Title: SEPTIN8 (Septin-8), Homo sapiens (entries 1 to 281 of 843)

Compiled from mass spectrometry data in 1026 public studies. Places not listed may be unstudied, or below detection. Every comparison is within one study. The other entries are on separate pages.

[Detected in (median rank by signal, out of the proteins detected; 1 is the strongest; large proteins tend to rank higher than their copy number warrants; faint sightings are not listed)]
  brainstem; #140 of 4000 (1 study)
  glioblastoma tumor; #140 of 3100 (1 study)
  cerebral cortex; #240 of 5500 (5 studies, 170 to 330)
  white matter; #150 of 2000 (6 studies, 90 to 620)
  temporal cortex; #260 of 4800 (2 studies, 200 to 320)
  parietal cortex; #240 of 3700 (1 study)
  olfactory bulb; #220 of 3000 (2 studies, 190 to 240)
  sensorimotor cortex; #230 of 3200 (1 study)
  medulla oblongata; #240 of 2900 (1 study)
  substantia nigra; #260 of 3200 (4 studies, 120 to 380)
  cerebellum; #300 of 3700 (5 studies, 190 to 390)
  middle temporal gyrus; #280 of 3200 (1 study)
  brain; #330 of 4700 (5 studies, 190 to 530)
  Purkinje cells; #290 of 3400 (1 study)
  occipital cortex; #320 of 3800 (1 study)
  cerebellar cortex; #200 of 1500 (1 study)
  frontal cortex; #330 of 3500 (6 studies, 190 to 540)
  MKN45 cells; #280 of 2400 (1 study)
  dorsolateral prefrontal cortex; #310 of 2800 (1 study)
  hippocampus; #380 of 4100 (4 studies, 240 to 800)
  temporal lobe; #360 of 3800 (1 study)
  high-grade glioma; #360 of 3500 (2 studies, 280 to 430)
  HFE145 cells; #300 of 2400 (1 study)
  BJ fibroblasts; #310 of 2500 (1 study)
  anus; #350 of 2600 (1 study)
  dentate gyrus; #530 of 4900 (1 study)
  appendix; #350 of 2000 (1 study)
  articular chondrocytes; #690 of 7200 (1 study)
  brain parenchyma; #200 of 570 (1 study)
  prefrontal cortex; #350 of 1600 (3 studies, 230 to 350)
  HFFF-TERT fibroblasts (Homo sapiens with Vaccinia virus); #720 of 6900 (2 studies, 580 to 870)
  epiretinal membrane; #300 of 1200 (1 study)
  perirhinal cortex; #630 of 4900 (1 study)
  HFFF-TERT fibroblasts; #760 of 6900 (2 studies, 560 to 970)
  seminal vesicle; #400 of 1800 (1 study)
  hippocampal graft (Homo sapiens with Mus musculus); #820 of 7600 (1 study)
  HFFF-TERT fibroblasts (Homo sapiens with human cytomegalovirus); #720 of 5800 (1 study)
  inner limiting membrane; #260 of 670 (1 study)
  HFFF-TERT fibroblasts (Homo sapiens with Human betaherpesvirus 5); #860 of 7000 (2 studies, 640 to 1100)
  skin organoid epidermis; #910 of 7100 (1 study)
  CA1 region of hippocampus; #820 of 5300 (1 study)
  pericytes; #920 of 6500 (1 study)
  KCNR cells; #1100 of 8700 (1 study)
  motor cortex; #660 of 3000 (1 study)
  organotypic epidermis; #1000 of 6700 (1 study)
  RCC4 cells; #990 of 6300 (1 study)
  choroid plexus organoids; #1000 of 6300 (1 study)
  patient-derived tumoroids; #1000 of 6600 (1 study)
  MAST109 cells; #1200 of 8700 (1 study)
  trigeminal ganglion; #620 of 2300 (1 study)
  bronchial epithelial cells (Homo sapiens with Severe acute respiratory syndrome-related coronavirus); #960 of 5400 (1 study)
  bronchial epithelial cells (Homo sapiens with Severe acute respiratory syndrome coronavirus 2); #970 of 5400 (1 study)
  placenta barrier model; #1100 of 7000 (1 study)
  pericytes (Homo sapiens with Human immunodeficiency virus 1 with Severe acute respiratory syndrome coronavirus 2); #1100 of 6500 (1 study)
  Mast97 cells; #1300 of 8700 (1 study)
  stratum corneum; #820 of 3500 (1 study)
  SU-DIPGXIII cells; #710 of 2600 (1 study)
  aortic valve; #860 of 3800 (1 study)
  cartilage; #350 of 620 (1 study)
  cartilage chondrocytes; #790 of 3100 (1 study)
  MCF7-TR cells; #800 of 3100 (1 study)
  carotid atherosclerotic plaque; #790 of 3000 (2 studies, 590 to 990)
  HBEC3-KT cells; #980 of 4600 (1 study)
  LGG275 astrocytoma cells; #1100 of 5300 (1 study)
  pancreatic stroma; #650 of 2000 (1 study)
  pericytes (Homo sapiens with Severe acute respiratory syndrome coronavirus 2); #1200 of 6500 (1 study)
  pheochromocytoma cells; #890 of 3600 (1 study)
  COR-L24 cells; #1400 of 8500 (1 study)
  glioblastoma; #850 of 3200 (7 studies, 120 to 2400)
  hTERT RPE-1 cells; #1300 of 7100 (3 studies, 1100 to 2900)
  meninges; #800 of 2800 (2 studies, 730 to 870)
  Calu-3 cells (Homo sapiens with Severe acute respiratory syndrome coronavirus 2); #1300 of 7400 (4 studies, 410 to 2900)
  fibroblasts (Homo sapiens with human cytomegalovirus); #1200 of 6600 (1 study)
  carotid artery; #720 of 2200 (1 study)
  differentiated neural progenitor cells; #1200 of 5900 (1 study)
  WM239A cells; #1300 of 7200 (1 study)
  hCMEC/D3 cells; #1200 of 5500 (2 studies, 1000 to 1400)
  epidermis; #690 of 1900 (3 studies, 610 to 1000)
  ovary; #970 of 3600 (2 studies, 710 to 1200)
  paraganglioma; #950 of 3500 (1 study)
  ARPE-19 cells; #1300 of 6600 (2 studies, 1200 to 1500)
  fibroblasts (Homo sapiens with Murine respirovirus); #1400 of 7300 (1 study)
  iPSC-derived cardiomyocytes; #1300 of 6000 (7 studies, 1100 to 4400)
  prostate; #1100 of 4700 (2 studies, 580 to 1700)
  KURAMOCHI cells; #1200 of 5100 (1 study)
  infrarenal aorta; #800 of 2300 (1 study)
  medulloblastoma tumor; #1500 of 8300 (1 study)
  glomeruli; #670 of 1600 (3 studies, 310 to 1200)
  bronchial epithelial cells; #1000 of 3600 (2 studies, 990 to 1100)
  placenta; #860 of 2500 (1 study)
  skin; #1000 of 3400 (10 studies, middle half 830 to 1400)
  CaOV3 cells; #1200 of 5000 (1 study)
  esophagus; #1200 of 4600 (4 studies, 1100 to 1500)
  UPMD2 cells; #980 of 3200 (1 study)
  pancreatic tumor; #1300 of 5100 (4 studies, 930 to 1800)
  SKOV3-IP1 cells; #1400 of 6300 (1 study)
  amnion; #810 of 2100 (1 study)
  endometrium; #1100 of 4000 (1 study)
  Ishikawa cells; #1300 of 5400 (2 studies, 1100 to 1500)
  skin-derived mast cells; #1100 of 4100 (1 study)
  reticulocytes; #610 of 1200 (1 study)
  low-grade serous ovarian carcinoma cell lines; #1300 of 5500 (1 study)
  pancreatic tumor stroma; #790 of 1900 (1 study)
  PNT1A cells; #1300 of 5300 (1 study)
  ovarian tumor; #1500 of 7300 (3 studies, 1300 to 2700)
  T47D cells; #1200 of 4300 (8 studies, middle half 840 to 1600)
  neural retina; #520 of 810 (1 study)
  differentiated neurons; #1000 of 3200 (1 study)
  pancreatic islets; #1400 of 5800 (2 studies, 1300 to 1500)
  NUGC-4 cells; #890 of 2300 (1 study)
  C-28/I2 cells; #1100 of 3800 (1 study)
  OV81.2 cells; #1600 of 7200 (1 study)
  TIG-3 cells; #1500 of 6700 (1 study)
  N/TERT keratinocytes; #1300 of 4700 (1 study)
  mitral valve; #1000 of 3000 (1 study)
  mammary epithelial and breast cancer cell lines; #1200 of 4300 (1 study)
  synovial fibroblasts; #1400 of 6000 (1 study)
  SK-OV-3 cells; #1200 of 4400 (4 studies, 1100 to 1500)
  ERα-CALUX cells; #1300 of 4700 (1 study)
  A431 cells; #1700 of 7900 (3 studies, 1600 to 2000)
  GSC456 glioblastoma stem cells; #1600 of 7000 (1 study)
  aortic smooth muscle cells; #1400 of 5300 (1 study)
  lentoid bodies; #1800 of 8700 (1 study)
  hepatocyte-like cells; #1100 of 3300 (1 study)
  femoral artery; #1200 of 3600 (1 study)
  Caki-1 cells; #1100 of 3400 (1 study)
  placental villi (Homo sapiens with Zika virus); #1100 of 3200 (1 study)
  iris; #1000 of 2800 (1 study)
  fibroblasts (Homo sapiens with Human betaherpesvirus 5); #1600 of 6900 (1 study)
  exocrine pancreas; #1500 of 5800 (2 studies, 1300 to 1700)
  intrahepatic cholangiocarcinoma cell lines; #1000 of 2700 (1 study)
  ACHN cells; #1200 of 3400 (1 study)
  KYSE-270 cells; #1800 of 8300 (1 study)
  breast tumor; #1200 of 3900 (6 studies, 740 to 1600)
  patient-derived glioblastoma cells; #1300 of 4100 (1 study)
  786-O cells; #940 of 2200 (1 study)
  MD55A3 cells; #1800 of 7700 (1 study)
  tonsil; #1200 of 3600 (2 studies, 660 to 1800)
  melanoma tumor; #1100 of 2700 (1 study)
  placental villi; #1200 of 3200 (1 study)
  UT-7 cells; #1600 of 5900 (1 study)
  head and neck squamous cell carcinoma tumor; #2000 of 9200 (1 study)
  liver sinusoidal endothelial cells; #1700 of 6800 (1 study)
  NCI-H660 cells; #2000 of 9500 (1 study)
  HEK293A cells; #1400 of 4400 (1 study)
  pancreatic tumor epithelium; #1200 of 3200 (1 study)
  chorionic villi; #800 of 1500 (1 study)
  A1847 cells; #1400 of 4400 (1 study)
  glomerulus; #890 of 1800 (4 studies, 790 to 940)
  HUVEC-CS cells; #1600 of 5900 (1 study)
  U251 cells; #1500 of 5400 (3 studies, 1100 to 2400)
  induced hepatocytes; #1600 of 5900 (1 study)
  anterior lens capsule; #1500 of 5500 (1 study)
  BEAS-2B cells; #1500 of 5100 (2 studies, 1400 to 1600)
  UPMM3 cells; #1200 of 3200 (1 study)
  A-498 cells; #1500 of 5300 (2 studies, 1300 to 1800)
  cholangiocytes; #1800 of 7500 (1 study)
  adrenal gland; #1700 of 6300 (3 studies, 620 to 3300)
  MKN cells; #1000 of 2200 (1 study)
  skull bone marrow; #1400 of 4300 (1 study)
  QBI-293 cells; #1800 of 7000 (1 study)
  olfactory mucosa; #1200 of 3300 (1 study)
  urinary bladder; #1500 of 4600 (1 study)
  LS1034 cells; #1900 of 7900 (1 study)
  stem cell-derived cardiomyocyte aggregates; #1400 of 4000 (1 study)
  92-1 cells; #1200 of 2900 (1 study)
  GAMG cells; #1800 of 7000 (2 studies, 1800 to 1900)
  HT-29 cells; #1900 of 7500 (5 studies, 1400 to 4300)
  epidermis of skin equivalent; #1300 of 3700 (1 study)
  hESC-derived organoids; #1800 of 7200 (1 study)
  melanoma; #1900 of 7300 (3 studies, 1400 to 2400)
  iPSC-derived endothelial cells; #1800 of 6700 (1 study)
  OMM2.5 cells; #1300 of 3400 (1 study)
  low-grade serous ovarian cancer cells; #1300 of 3400 (1 study)
  OE19 cells; #1200 of 3200 (1 study)
  BT-549 cells; #1700 of 5900 (4 studies, 800 to 2700)
  HK-2 cells (Homo sapiens with Severe acute respiratory syndrome coronavirus 2); #1400 of 4300 (1 study)
  retinal pigment epithelium; #1900 of 7100 (1 study)
  Calu-3 cells; #1900 of 7400 (2 studies, 370 to 3400)
  lymph node; #1000 of 2000 (1 study)
  thoracic aorta; #1800 of 6800 (1 study)
  MCF-7 cells; #1500 of 4600 (30 studies, middle half 1200 to 2200)
  NCM460 cells; #820 of 1300 (1 study)
  MCF10A cells; #1700 of 5600 (9 studies, middle half 1600 to 2100)
  SCaBER cells; #1700 of 5400 (1 study)
  liver metastasis; #1900 of 7000 (1 study)
  bone marrow reticulocytes; #950 of 1700 (1 study)
  SaOS-2 cells; #1900 of 7000 (1 study)
  NIH:OVCAR-3 cells; #1600 of 4900 (1 study)
  cultured breast cell line; #1900 of 6900 (1 study)
  SEM cells; #2100 of 8100 (1 study)
  lung; #1300 of 3400 (9 studies, middle half 1100 to 1700)
  thyroid; #1000 of 1900 (3 studies, 780 to 1200)
  neural stem cells; #2100 of 8400 (2 studies, 1600 to 2600)
  alveolar type 2 epithelial cells; #1200 of 2600 (1 study)
  exocrine pancreas parenchyma; #1100 of 2500 (1 study)
  transplanted colon organoids; #1600 of 4700 (1 study)
  keratinocytes; #1500 of 4100 (6 studies, 780 to 2200)
  coronary artery endothelial cells; #1400 of 3900 (4 studies, 1000 to 2600)
  right atrium; #1700 of 5200 (2 studies, 1600 to 1800)
  KM12L4a cells; #1700 of 5600 (1 study)
  HUVEC; #1800 of 6300 (6 studies, 1100 to 2600)
  VCaP cells; #2000 of 7100 (1 study)
  hepatic progenitor cells; #1400 of 3400 (1 study)
  HaCaT cells (Homo sapiens with Human alphaherpesvirus 1); #1800 of 5800 (1 study)
  EGI-1 cells; #1800 of 5800 (1 study)
  blood outgrowth endothelial cells; #2100 of 8300 (1 study)
  podocytes; #1300 of 2900 (1 study)
  22Rv1 cells; #1800 of 6000 (5 studies, 1200 to 3000)
  OVSAHO cells; #1700 of 5000 (1 study)
  left atrium; #1700 of 5300 (1 study)
  HAP1 cells; #2000 of 7000 (8 studies, middle half 1800 to 2600)
  metastatic pancreatic ductal adenocarcinoma tumor; #2000 of 7000 (1 study)
  LX-2 cells; #2000 of 7300 (2 studies, 1700 to 2400)
  WPMY-1 cells; #1300 of 3100 (1 study)
  thyroid gland; #1500 of 4100 (2 studies, 1500 to 1600)
  fibroblasts; #2000 of 7000 (4 studies, 500 to 2900)
  brain endothelial cells; #2200 of 8500 (1 study)
  pancreatic ductal adenocarcinoma xenograft (Homo sapiens with Mus musculus); #1300 of 2800 (1 study)
  kidney tubular epithelial cells; #2300 of 9200 (1 study)
  endothelial colony forming cells; #2200 of 8300 (1 study)
  synovial membrane; #2000 of 7000 (1 study)
  medulloblastoma; #2100 of 7700 (2 studies, 1500 to 2700)
  T24 cells; #1300 of 3000 (3 studies, 1100 to 1400)
  midbrain organoids; #1900 of 6300 (1 study)
  DKFZ-BT66 cells; #1800 of 5700 (1 study)
  HCA2 fibroblasts; #1100 of 2000 (1 study)
  breast; #1600 of 4200 (4 studies, 690 to 2200)
  K562 cells; #1900 of 5900 (20 studies, middle half 1700 to 2400)
  prostate cancer organoids; #2100 of 7100 (1 study)
  NCI-H292 cells; #1100 of 2000 (1 study)
  neuroepithelial stem cells; #1400 of 3200 (1 study)
  RPE1 cells; #1700 of 4600 (3 studies, 1700 to 1800)
  colorectal tumor; #1600 of 4000 (5 studies, 1500 to 2300)
  THP-1 macrophages (Homo sapiens with Vaccinia virus); #2100 of 7200 (1 study)
  liver endothelial cells; #2300 of 8400 (1 study)
  SU.86.86 cells; #2200 of 7900 (1 study)
  cytotrophoblast progenitor cells; #1300 of 2900 (1 study)
  BJ-5ta cells; #2000 of 6400 (1 study)
  hepatic stellate cells; #2000 of 6400 (1 study)
  Flp-In T-REx 293 cells; #2300 of 8300 (1 study)
  IMR-90 cells; #2200 of 7500 (1 study)
  DKFZ-BT40 cells; #1900 of 5600 (1 study)
  HCC1937 cells; #1600 of 4100 (1 study)
  cancer-associated fibroblasts; #2100 of 6700 (2 studies, 980 to 3100)
  SK-N-SH cells; #1400 of 3300 (1 study)
  dermis; #1300 of 2500 (2 studies, 1100 to 1500)
  lung microvascular endothelial cells; #1700 of 4600 (1 study)
  JHOC-5 cells; #2100 of 6900 (2 studies, 1500 to 2700)
  Caki-2 cells; #1400 of 3300 (1 study)
  hTERT-BJ-5ta fibroblasts; #1200 of 2300 (1 study)
  HaCaT cells; #1400 of 3200 (8 studies, middle half 1300 to 1600)
  enteroids; #2000 of 6300 (1 study)
  SNU-387 cells; #2000 of 6300 (2 studies, 1500 to 2500)
  BT-20 cells; #2000 of 6000 (2 studies, 1800 to 2200)
  cardiac organoids; #1800 of 5200 (2 studies, 1600 to 2100)
  HFE cells; #1000 of 1700 (1 study)
  LN-229 cells; #1400 of 2900 (1 study)
  iPSC-derived cardiac cells; #2100 of 6800 (1 study)
  pancreas; #1500 of 3600 (6 studies, 1000 to 1800)
  A549 cells (Homo sapiens with Severe acute respiratory syndrome coronavirus 2); #1600 of 4100 (4 studies, 540 to 2700)
  MDA-MB-415 cells; #1600 of 4000 (1 study)
  CD8+ T cell clones; #1400 of 2800 (1 study)
  SW1990 cells; #2200 of 7000 (1 study)
  SK-N-SH cells (Homo sapiens with Severe acute respiratory syndrome coronavirus 2); #1800 of 4600 (1 study)
  lung endothelial cells; #2400 of 8500 (1 study)
  skin tumor; #2100 of 6500 (1 study)
  SW48 cells; #1500 of 3400 (1 study)
  kidney endothelial cells; #2400 of 8500 (1 study)
  SK-N-SH cells (Homo sapiens with Japanese encephalitis virus); #1500 of 3200 (1 study)
  BE(2)-C cells; #2200 of 7400 (1 study)
  left atrial appendage; #1200 of 2200 (1 study)
  urothelial cells; #2300 of 7500 (1 study)
  cardiac endothelial cells; #2400 of 8400 (1 study)
  iPSC-derived podocytes; #1500 of 3400 (1 study)
  KM12 cells; #2000 of 5500 (2 studies, 1700 to 2200)
  UPMM2 cells; #1400 of 3000 (1 study)
  MO3.13 cells; #1200 of 2000 (3 studies, 1000 to 1700)
  AsPC-1 cells; #1700 of 4000 (3 studies, 1200 to 2600)
  SH-SY5Y cells; #2400 of 8000 (10 studies, middle half 1600 to 3100)
  OECM-1 cells; #2200 of 6700 (1 study)